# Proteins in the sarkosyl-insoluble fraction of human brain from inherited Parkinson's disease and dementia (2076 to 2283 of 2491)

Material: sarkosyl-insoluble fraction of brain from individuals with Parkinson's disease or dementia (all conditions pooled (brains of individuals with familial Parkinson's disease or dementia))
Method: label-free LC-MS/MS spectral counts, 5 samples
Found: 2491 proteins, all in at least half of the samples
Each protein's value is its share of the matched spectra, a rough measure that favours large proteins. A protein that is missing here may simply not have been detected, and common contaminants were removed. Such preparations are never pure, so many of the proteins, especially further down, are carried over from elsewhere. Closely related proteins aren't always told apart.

2076. CLIP3; 69 ppm, found in 4 of 5, annotated in: cell membrane and cytoplasm
2077. BEGAIN; 69 ppm, found in 4 of 5, annotated in: cytoplasm and membrane
2078. NCALD; 69 ppm, found in 4 of 5
2079. VPS8; 69 ppm, found in 4 of 5, annotated in: early endosome
2080. LAMP1; 69 ppm, found in 4 of 5, annotated in: lysosome and endosome membrane
2081. SEC24B; 69 ppm, found in 4 of 5, annotated in: cytoplasmic vesicle and copii-coated vesicle membrane
2082. NSUN2; 69 ppm, found in 4 of 5, annotated in: nucleus and nucleolus
2083. PSMD12; 69 ppm, found in 4 of 5
2084. LSM12; 69 ppm, found in 4 of 5, annotated in: cytoplasm
2085. FBLL1; 69 ppm, found in 4 of 5, annotated in: nucleus and nucleolus
2086. SMYD3; 69 ppm, found in 4 of 5, annotated in: cytoplasm and nucleus
2087. SGSM2; 69 ppm, found in 4 of 5, annotated in: cytoplasm and melanosome
2088. PRKCD; 69 ppm, found in 4 of 5, annotated in: cytoplasm and perinuclear region
2089. ESYT2; 69 ppm, found in 4 of 5, annotated in: cell membrane and endoplasmic reticulum
2090. INPP5D; 69 ppm, found in 4 of 5, annotated in: cytoplasm and cell membrane
2091. GUCY1A2; 69 ppm, found in 4 of 5, annotated in: cytoplasm
2092. PTPRF; 69 ppm, found in 4 of 5, annotated in: membrane
2093. DNAJC5; 69 ppm, found in 4 of 5, annotated in: cytoplasm and cytosol
2094. ELAVL4; 69 ppm, found in 4 of 5, annotated in: cytoplasm and perikaryon
2095. TMEM132A; 69 ppm, found in 4 of 5, annotated in: Golgi and endoplasmic reticulum
2096. PPP6R3; 69 ppm, found in 4 of 5, annotated in: cytoplasm and nucleus
2097. NUDT10; 69 ppm, found in 4 of 5, annotated in: cytoplasm
2098. CCDC6; 69 ppm, found in 4 of 5, annotated in: cytoplasm and cytoskeleton
2099. RPS6KA1; 69 ppm, found in 4 of 5, annotated in: nucleus and cytoplasm
2100. CBX5; 69 ppm, found in 4 of 5, annotated in: nucleus and chromosome
2101. SAE1; 69 ppm, found in 4 of 5, annotated in: nucleus
2102. EGLN1; 69 ppm, found in 4 of 5, annotated in: cytoplasm and nucleus
2103. BORCS7; 69 ppm, found in 4 of 5, annotated in: lysosome
2104. RECQL; 68 ppm, found in 3 of 5, annotated in: nucleus
2105. MAD1L1; 68 ppm, found in 3 of 5, annotated in: nucleus and chromosome
2106. MRPL16; 68 ppm, found in 3 of 5, annotated in: mitochondrion
2107. EIF3D; 68 ppm, found in 3 of 5, annotated in: cytoplasm
2108. TBL1XR1; 68 ppm, found in 3 of 5, annotated in: nucleus
2109. CSNK1E; 68 ppm, found in 3 of 5, annotated in: cytoplasm and nucleus
2110. FASTKD2; 68 ppm, found in 3 of 5, annotated in: mitochondrion
2111. S100A9; 68 ppm, found in 3 of 5, annotated in: secreted and cytoplasm
2112. RAE1; 68 ppm, found in 3 of 5, annotated in: cytoplasm and nucleus
2113. RNF20; 68 ppm, found in 3 of 5, annotated in: nucleus
2114. ARNT2; 68 ppm, found in 3 of 5, annotated in: nucleus
2115. RAB4B; 67 ppm, found in 3 of 5, annotated in: cell membrane and early endosome membrane
2116. PITHD1; 67 ppm, found in 3 of 5, annotated in: cytoplasm
2117. MLC1; 67 ppm, found in 3 of 5, annotated in: membrane and cell membrane
2118. EXOC8; 67 ppm, found in 3 of 5, annotated in: cytoplasm and perinuclear region
2119. PNP; 67 ppm, found in 3 of 5, annotated in: cytoplasm
2120. CGNL1; 67 ppm, found in 3 of 5, annotated in: cell junction and tight junction
2121. AIFM1; 67 ppm, found in 4 of 5, annotated in: mitochondrion and cytoplasm
2122. CPNE1; 67 ppm, found in 4 of 5, annotated in: nucleus and cytoplasm
2123. RBM33; 67 ppm, found in 4 of 5, annotated in: nucleus and cytoplasm
2124. MMS19; 67 ppm, found in 4 of 5, annotated in: nucleus and cytoplasm
2125. RPL26L1; 67 ppm, found in 4 of 5
2126. ADAM22; 67 ppm, found in 4 of 5, annotated in: cell membrane and cell projection
2127. SLC32A1; 67 ppm, found in 3 of 5, annotated in: cytoplasmic vesicle membrane and presynapse
2128. ATG7; 67 ppm, found in 3 of 5, annotated in: cytoplasm and preautophagosomal structure
2129. VARS1; 66 ppm, found in 3 of 5
2130. ATP6V1D; 66 ppm, found in 4 of 5, annotated in: membrane and cytoplasmic vesicle
2131. NTMT1; 66 ppm, found in 4 of 5, annotated in: nucleus
2132. PACSIN2; 66 ppm, found in 4 of 5, annotated in: cytoplasm and cytoskeleton
2133. HMGCS1; 66 ppm, found in 4 of 5, annotated in: cytoplasm
2134. RRAGC; 66 ppm, found in 4 of 5, annotated in: cytoplasm and nucleus
2135. ANKRD44; 66 ppm, found in 4 of 5
2136. EIF2S2; 66 ppm, found in 4 of 5, annotated in: cytoplasm and cytosol
2137. MSH2; 66 ppm, found in 4 of 5, annotated in: nucleus and chromosome
2138. CADM4; 66 ppm, found in 4 of 5, annotated in: membrane
2139. WASF1; 66 ppm, found in 4 of 5, annotated in: cytoplasm and cytoskeleton
2140. NRBP2; 65 ppm, found in 3 of 5, annotated in: cytoplasm
2141. RUVBL2; 65 ppm, found in 3 of 5, annotated in: nucleus and nucleoplasm
2142. HINT3; 65 ppm, found in 3 of 5, annotated in: cytoplasm and nucleus
2143. ARHGAP26; 65 ppm, found in 3 of 5, annotated in: endosome membrane and cytoplasm
2144. TMED8; 65 ppm, found in 3 of 5
2145. ANKIB1; 65 ppm, found in 3 of 5
2146. MAP2K6; 65 ppm, found in 3 of 5, annotated in: nucleus and cytoplasm
2147. EHD2; 65 ppm, found in 3 of 5, annotated in: cell membrane and membrane
2148. DGKI; 65 ppm, found in 3 of 5, annotated in: cell projection and axon
2149. RAB5C; 65 ppm, found in 3 of 5, annotated in: cell membrane and early endosome membrane
2150. ATP5MK; 65 ppm, found in 3 of 5, annotated in: mitochondrion
2151. RPL8; 65 ppm, found in 3 of 5, annotated in: cytoplasm
2152. S100A8; 65 ppm, found in 3 of 5, annotated in: secreted and cytoplasm
2153. MRPS17; 65 ppm, found in 4 of 5, annotated in: mitochondrion
2154. PCYOX1; 65 ppm, found in 4 of 5, annotated in: lysosome
2155. RPLP0P6; 65 ppm, found in 4 of 5
2156. MAPRE1; 65 ppm, found in 4 of 5, annotated in: cytoplasm and cytoskeleton
2157. CPE; 65 ppm, found in 4 of 5, annotated in: cytoplasmic vesicle and secretory vesicle
2158. IKBKB; 65 ppm, found in 4 of 5, annotated in: cytoplasm and nucleus
2159. TRAFD1; 65 ppm, found in 4 of 5
2160. DFFA; 65 ppm, found in 4 of 5, annotated in: cytoplasm
2161. DRG2; 65 ppm, found in 4 of 5, annotated in: nucleus and cytoplasm
2162. ACP1; 65 ppm, found in 4 of 5, annotated in: cytoplasm
2163. PABPC4; 65 ppm, found in 4 of 5, annotated in: cytoplasm
2164. ARHGAP12; 65 ppm, found in 4 of 5
2165. JAM2; 65 ppm, found in 4 of 5, annotated in: cell membrane and cell junction
2166. RBX1; 65 ppm, found in 4 of 5, annotated in: cytoplasm and nucleus
2167. RPL28; 65 ppm, found in 4 of 5, annotated in: cytoplasm
2168. NAA10; 65 ppm, found in 4 of 5, annotated in: cytoplasm and nucleus
2169. RPN2; 65 ppm, found in 4 of 5, annotated in: endoplasmic reticulum
2170. CELF4; 65 ppm, found in 4 of 5, annotated in: nucleus and cytoplasm
2171. EIF2B5; 65 ppm, found in 4 of 5, annotated in: cytoplasm and cytosol
2172. CCNY; 65 ppm, found in 4 of 5, annotated in: cell membrane and nucleus
2173. AGL; 65 ppm, found in 4 of 5, annotated in: cytoplasm
2174. STX4; 65 ppm, found in 4 of 5, annotated in: cell membrane and cell projection
2175. SRRM2; 65 ppm, found in 4 of 5, annotated in: nucleus
2176. ZC3H7A; 65 ppm, found in 4 of 5, annotated in: nucleus
2177. APRT; 65 ppm, found in 4 of 5, annotated in: cytoplasm
2178. MINDY1; 65 ppm, found in 3 of 5
2179. HDAC1; 65 ppm, found in 3 of 5, annotated in: nucleus
2180. UMPS; 65 ppm, found in 3 of 5
2181. RTKN; 65 ppm, found in 3 of 5
2182. CRTC1; 65 ppm, found in 3 of 5, annotated in: cytoplasm and nucleus
2183. ANKRD13D; 65 ppm, found in 3 of 5, annotated in: cell membrane and late endosome
2184. UBE2Q1; 65 ppm, found in 3 of 5, annotated in: nucleus and cell projection
2185. EIF2B3; 65 ppm, found in 3 of 5, annotated in: cytoplasm and cytosol
2186. ARMC1; 65 ppm, found in 3 of 5, annotated in: cytoplasm and mitochondrion
2187. SMCR8; 65 ppm, found in 3 of 5, annotated in: cytoplasm and nucleus
2188. TNC; 65 ppm, found in 3 of 5, annotated in: secreted and extracellular space
2189. DNAJC11; 65 ppm, found in 3 of 5, annotated in: mitochondrion
2190. HDHD5; 65 ppm, found in 3 of 5
2191. RIGI; 65 ppm, found in 3 of 5, annotated in: cytoplasm and cell projection
2192. USP32; 65 ppm, found in 3 of 5, annotated in: Golgi
2193. TMEM132B; 65 ppm, found in 3 of 5, annotated in: membrane
2194. MRPL37; 62 ppm, found in 3 of 5, annotated in: mitochondrion
2195. NUCKS1; 62 ppm, found in 3 of 5, annotated in: nucleus and chromosome
2196. PRKAG1; 62 ppm, found in 3 of 5
2197. PRKCSH; 62 ppm, found in 3 of 5, annotated in: endoplasmic reticulum
2198. TAOK1; 62 ppm, found in 3 of 5, annotated in: cytoplasm
2199. FDX1; 62 ppm, found in 3 of 5, annotated in: mitochondrion
2200. TIMM10; 62 ppm, found in 3 of 5, annotated in: mitochondrion
2201. ETF1; 62 ppm, found in 3 of 5, annotated in: cytoplasm
2202. KRAS; 62 ppm, found in 3 of 5, annotated in: cell membrane and endomembrane system
2203. UBR3; 62 ppm, found in 3 of 5, annotated in: membrane
2204. PDLIM5; 51 ppm, found in 3 of 5, annotated in: postsynaptic density and presynapse
2205. PPAT; 51 ppm, found in 3 of 5
2206. GABRB2; 51 ppm, found in 3 of 5, annotated in: postsynaptic cell membrane and cell membrane
2207. SPATA20; 51 ppm, found in 3 of 5, annotated in: secreted
2208. JAKMIP3; 51 ppm, found in 3 of 5, annotated in: Golgi
2209. MAP7D2; 51 ppm, found in 3 of 5, annotated in: cytoplasm and cytoskeleton
2210. CDKN2AIP; 51 ppm, found in 3 of 5, annotated in: nucleus and nucleoplasm
2211. AP3M1; 51 ppm, found in 3 of 5, annotated in: Golgi and cytoplasmic vesicle membrane
2212. TWF1; 51 ppm, found in 3 of 5, annotated in: cytoplasm and cytoskeleton
2213. TXN2; 51 ppm, found in 3 of 5, annotated in: mitochondrion
2214. BCAT2; 51 ppm, found in 3 of 5, annotated in: mitochondrion
2215. MTFR1L; 51 ppm, found in 3 of 5, annotated in: mitochondrion
2216. PEX19; 51 ppm, found in 3 of 5, annotated in: cytoplasm and peroxisome
2217. USP54; 51 ppm, found in 3 of 5
2218. GAPVD1; 50 ppm, found in 3 of 5, annotated in: membrane and endosome
2219. COQ6; 50 ppm, found in 3 of 5, annotated in: mitochondrion and Golgi
2220. TCEAL3; 50 ppm, found in 3 of 5, annotated in: nucleus
2221. PMVK; 50 ppm, found in 3 of 5, annotated in: cytoplasm and cytosol
2222. TAF15; 50 ppm, found in 3 of 5, annotated in: nucleus and cytoplasm
2223. SYAP1; 50 ppm, found in 3 of 5, annotated in: cytoplasm and perinuclear region
2224. HAPLN2; 50 ppm, found in 3 of 5, annotated in: secreted and extracellular space
2225. SYT2; 50 ppm, found in 3 of 5, annotated in: cytoplasmic vesicle and secretory vesicle
2226. AP1B1; 50 ppm, found in 3 of 5, annotated in: Golgi and cytoplasmic vesicle
2227. DIABLO; 50 ppm, found in 3 of 5, annotated in: mitochondrion and cytoplasm
2228. SNX15; 50 ppm, found in 3 of 5, annotated in: cytoplasm and membrane
2229. NMRAL1; 50 ppm, found in 3 of 5, annotated in: cytoplasm and perinuclear region
2230. ELAVL1; 50 ppm, found in 3 of 5, annotated in: cytoplasm and nucleus
2231. HSD17B12; 50 ppm, found in 3 of 5, annotated in: endoplasmic reticulum
2232. PRMT5; 50 ppm, found in 3 of 5, annotated in: cytoplasm and nucleus
2233. PPOX; 50 ppm, found in 3 of 5, annotated in: mitochondrion
2234. ZYX; 50 ppm, found in 3 of 5, annotated in: cytoplasm and cytoskeleton
2235. PMPCA; 50 ppm, found in 3 of 5, annotated in: mitochondrion
2236. VPS36; 50 ppm, found in 3 of 5, annotated in: cytoplasm and endosome
2237. AKAP1; 50 ppm, found in 3 of 5, annotated in: mitochondrion
2238. RPS6KC1; 50 ppm, found in 3 of 5, annotated in: cytoplasm and membrane
2239. LMO7; 50 ppm, found in 3 of 5
2240. FAM50A; 50 ppm, found in 3 of 5, annotated in: nucleus
2241. CPSF7; 50 ppm, found in 3 of 5, annotated in: nucleus and cytoplasm
2242. PPM1F; 50 ppm, found in 3 of 5
2243. FDPS; 50 ppm, found in 3 of 5, annotated in: cytoplasm
2244. SORBS3; 50 ppm, found in 3 of 5, annotated in: cell junction and cytoplasm
2245. EIF4H; 50 ppm, found in 3 of 5, annotated in: cytoplasm and perinuclear region
2246. TBC1D24; 50 ppm, found in 3 of 5, annotated in: cell membrane and cytoplasm
2247. APOH; 48 ppm, found in 3 of 5, annotated in: secreted
2248. ANGEL2; 48 ppm, found in 3 of 5
2249. ASAP1; 48 ppm, found in 3 of 5, annotated in: cytoplasm and membrane
2250. NEDD4L; 48 ppm, found in 3 of 5, annotated in: cytoplasm and Golgi
2251. DEPDC5; 48 ppm, found in 3 of 5, annotated in: lysosome and cytoplasm
2252. SYT12; 48 ppm, found in 3 of 5, annotated in: cytoplasmic vesicle and secretory vesicle
2253. COMT; 48 ppm, found in 3 of 5, annotated in: cytoplasm and cell membrane
2254. TMED10; 48 ppm, found in 3 of 5, annotated in: endoplasmic reticulum and Golgi
2255. SRP19; 48 ppm, found in 3 of 5, annotated in: cytoplasm and nucleus
2256. MIB2; 48 ppm, found in 3 of 5, annotated in: cytoplasm and endosome
2257. AFTPH; 48 ppm, found in 3 of 5, annotated in: cytoplasm and perinuclear region
2258. NHERF2; 48 ppm, found in 3 of 5, annotated in: endomembrane system and nucleus
2259. DDAH2; 48 ppm, found in 3 of 5, annotated in: cytoplasm and mitochondrion
2260. NDUFAF6; 48 ppm, found in 3 of 5, annotated in: mitochondrion and cytoplasm
2261. VPS37A; 48 ppm, found in 3 of 5, annotated in: late endosome membrane and nucleus
2262. FHL2; 48 ppm, found in 3 of 5, annotated in: cytoplasm and nucleus
2263. GOLGB1; 48 ppm, found in 3 of 5, annotated in: Golgi
2264. PTK2; 48 ppm, found in 3 of 5, annotated in: cell junction and focal adhesion
2265. EXOSC1; 48 ppm, found in 3 of 5, annotated in: nucleus and nucleolus
2266. NYAP2; 48 ppm, found in 3 of 5
2267. MTERF4; 48 ppm, found in 3 of 5, annotated in: mitochondrion
2268. ELP1; 48 ppm, found in 3 of 5, annotated in: cytoplasm and nucleus
2269. RAB28; 48 ppm, found in 3 of 5, annotated in: cell membrane and cytoplasm
2270. EPN2; 48 ppm, found in 3 of 5, annotated in: cytoplasm and cytoplasmic vesicle
2271. CAMSAP2; 48 ppm, found in 3 of 5, annotated in: cytoplasm and cytoskeleton
2272. MYO9A; 48 ppm, found in 3 of 5, annotated in: membrane and cytoplasm
2273. MPP7; 48 ppm, found in 3 of 5, annotated in: membrane and lateral cell membrane
2274. PPIH; 48 ppm, found in 3 of 5, annotated in: nucleus and cytoplasm
2275. HOMER3; 48 ppm, found in 3 of 5, annotated in: cytoplasm and postsynaptic density
2276. UFL1; 47 ppm, found in 3 of 5, annotated in: endoplasmic reticulum and cytoplasm
2277. FMN2; 47 ppm, found in 3 of 5, annotated in: cytoplasm and cytoskeleton
2278. MTCH1; 47 ppm, found in 3 of 5, annotated in: mitochondrion
2279. TBC1D10B; 47 ppm, found in 3 of 5, annotated in: cytoplasm and cell membrane
2280. HP1BP3; 47 ppm, found in 3 of 5, annotated in: nucleus and chromosome
2281. FYTTD1; 47 ppm, found in 3 of 5, annotated in: nucleus and nucleoplasm
2282. AIMP1; 47 ppm, found in 3 of 5, annotated in: nucleus and cytoplasm
2283. MRPS28; 47 ppm, found in 3 of 5, annotated in: mitochondrion